RPS14C (Small ribosomal subunit protein uS11x) in Arabidopsis thaliana [P42036]

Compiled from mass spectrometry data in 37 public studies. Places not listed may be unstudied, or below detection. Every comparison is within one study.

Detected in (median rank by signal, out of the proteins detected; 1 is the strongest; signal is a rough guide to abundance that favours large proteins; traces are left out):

* shoot [rank 180 of 4100 (2 studies, 130 to 240)]
* seedling (Arabidopsis thaliana with Actinacidiphila bryophytorum) [rank 350 of 2400 (1 study)]
* seedling (Arabidopsis thaliana with Actinacidiphila cocklensis) [rank 360 of 2400 (1 study)]
* seed [rank 680 of 7800 (1 study)]
* mature pollen [rank 600 of 3700 (1 study)]
* rosette [rank 790 of 4600 (2 studies, 460 to 1100)]
* cultured cells [rank 1100 of 5100 (2 studies, 640 to 1500)]
* embryo [rank 900 of 1900 (1 study)]
* dry seed [rank 1100 of 2800 (1 study)]
* seedling [rank 1500 of 4300 (12 studies, middle half 870 to 1900)]
* root [rank 1900 of 5700 (6 studies, 130 to 3500)]
* whole plant [rank 1700 of 4600 (5 studies, 1500 to 2400)]
* leaf [rank 1700 of 3200 (3 studies, 1700 to 2300)]

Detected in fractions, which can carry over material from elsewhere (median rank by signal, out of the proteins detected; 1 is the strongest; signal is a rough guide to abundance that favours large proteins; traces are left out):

* root, plasma membrane [rank 980 of 4800 (1 study)]

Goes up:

* gun1-101 clpc1 double mutant (20 days) vs wild type (11 days) — seedlings of Arabidopsis thaliana Col-0 — 1.8x (n=3)
* lincomycin vs untreated, in Col-0 — 6-day-old Arabidopsis thaliana Col-0 seedlings — 2.1x (n=3)

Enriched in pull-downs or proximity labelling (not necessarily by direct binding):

* TML-GFP pull-down vs Col-0 control pull-down — anti-GFP pull-downs from 5-day-old Arabidopsis thaliana seedlings — 2.1x (n=3)
* CRWN1-TurboID pull-down vs wild-type control — streptavidin pull-downs from one-week-old Arabidopsis thaliana seedlings — 2x (n=3)
* TurboID-ROP6 pull-down vs TurboID-YFP alone, both IAA-treated — streptavidin pull-downs from 7-day-old Arabidopsis thaliana seedlings expressing TurboID-Venus-ROP6 vs streptavidin pull-downs from 7-day-old Arabidopsis thaliana seedlings expressing TurboID-YFP — 2.9x (n=3)